**FABP7, Fatty acid-binding protein, brain in Gallus gallus**

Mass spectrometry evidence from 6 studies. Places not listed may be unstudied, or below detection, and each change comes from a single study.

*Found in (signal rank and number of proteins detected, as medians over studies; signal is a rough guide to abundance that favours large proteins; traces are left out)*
* DF-1 cells (Gallus gallus with Infectious bursal disease virus) [#60 of 2900 (1 study)]
* DF-1 cells [#91 of 2800 (1 study)]
* liver [#280 of 5300 (1 study)]
* embryonic fibroblasts [#560 of 2300 (1 study)]
* midbrain [#940 of 5800 (1 study)]
* bursa of Fabricius (Gallus gallus with Reticuloendotheliosis virus) [#2100 of 5600 (1 study)]

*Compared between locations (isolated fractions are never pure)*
* migrasomes (collagen) vs cell body [Gallus gallus embryo cells]: 2.9× lower (n=3)
* migrasomes (trypsin) vs cell body [Gallus gallus embryo cells]: 2.7× lower (n=2)